# Arabidopsis thaliana ILL4 IAA-amino acid hydrolase ILR1-like 4 [O04373]

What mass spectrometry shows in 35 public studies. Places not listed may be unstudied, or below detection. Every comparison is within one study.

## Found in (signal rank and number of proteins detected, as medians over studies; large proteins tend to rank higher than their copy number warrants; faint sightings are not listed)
  cell suspension culture  rank 330 of 4800 (1 study)
  leaf epidermis  rank 1300 of 3700 (1 study)
  leaf epidermis (Arabidopsis thaliana with Fusarium graminearum)  rank 1300 of 3600 (1 study)
  cultured cells  rank 1300 of 3500 (3 studies, 900 to 4300)
  shoot  rank 1900 of 6100 (2 studies, 1100 to 2800)
  leaf  rank 1500 of 3200 (4 studies, 1300 to 1900)
  whole plant  rank 1800 of 4600 (5 studies, 1400 to 3200)
  root  rank 2200 of 5700 (6 studies, 1600 to 5000)
  seedling  rank 2400 of 4900 (9 studies, middle half 1400 to 2800)
  mature pollen  rank 2300 of 3700 (1 study)
  seed  rank 3600 of 7800 (1 study)

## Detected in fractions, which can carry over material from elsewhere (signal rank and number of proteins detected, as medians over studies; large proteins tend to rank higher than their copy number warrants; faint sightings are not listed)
  cell suspension culture, soluble fraction  rank 390 of 6000 (1 study)
  hypocotyl, cytosol  rank 860 of 2900 (1 study)

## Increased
  jasmonic acid vs control medium [chromatin-enriched fraction of 5-day-old etiolated Arabidopsis thaliana al6 mutant seedling shoots]: quantified only in al6 JA (n=3)
  snap33-1 mutant vs wild type [12-day-old Arabidopsis thaliana seedlings]: 4.7x (n=3)
  nitrogen starvation vs control with nitrogen [Arabidopsis thaliana Col-0 plants]: 2.2x (n=4)
  carbon starvation vs control with carbon, in atg5 knockout [Arabidopsis thaliana plants]: 1.5x (n=4)
  nitrogen starvation vs control with nitrogen, in atg5 knockout [Arabidopsis thaliana plants]: 3.1x (n=4)
  nitrogen starvation vs control with nitrogen, in atg7 knockout [Arabidopsis thaliana plants]: 3.7x (n=4)
  nitrogen starvation vs control with nitrogen, in atg8 nine-gene mutant [Arabidopsis thaliana plants]: 3x (n=4)